## moeA (Molybdopterin molybdenumtransferase), Staphylococcus aureus

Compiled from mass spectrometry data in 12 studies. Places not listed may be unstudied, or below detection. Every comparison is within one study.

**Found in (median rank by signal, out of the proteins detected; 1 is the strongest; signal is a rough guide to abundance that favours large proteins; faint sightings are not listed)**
* cultured cells: #400 of 1300 (11 studies, middle half 310 to 530)

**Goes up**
* 6 µM L15 (5 h) vs DMSO — Staphylococcus aureus USA300 Lac (JE2) cells — 1.5-fold (n=4)
* 6 h vs 3 h of growth — cells of Staphylococcus aureus USA300 LAC grown in TSB — 1.5-fold (n=4)
* 16 h vs 3 h of growth — cells of Staphylococcus aureus USA300 LAC grown in TSB — 2.1-fold (n=4)

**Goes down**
* crizotinib (0.5x MIC, 2 h) vs untreated — S. aureus Newman cultured in TSB — 1.6-fold (n=3)
* 500 µM 2,2-dipyridyl (6 h) vs untreated — Staphylococcus aureus USA300 LAC wild-type cells grown in TSB — 1.7-fold (n=3)